Title: Sus scrofa TRMT1, tRNA (guanine(26)-N(2))-dimethyltransferase

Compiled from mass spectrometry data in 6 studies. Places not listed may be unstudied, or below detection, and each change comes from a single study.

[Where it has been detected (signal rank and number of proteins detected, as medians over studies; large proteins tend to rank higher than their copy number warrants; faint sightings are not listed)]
  pancreatic ductal organoids	no. 2000 of 8300 (1 study)
  peripheral blood mononuclear cells	no. 1400 of 2800 (1 study)
  pancreas	no. 2300 of 6500 (2 studies, 2000 to 2600)
  ileum	no. 1700 of 3300 (1 study)
  liver	no. 2800 of 5600 (1 study)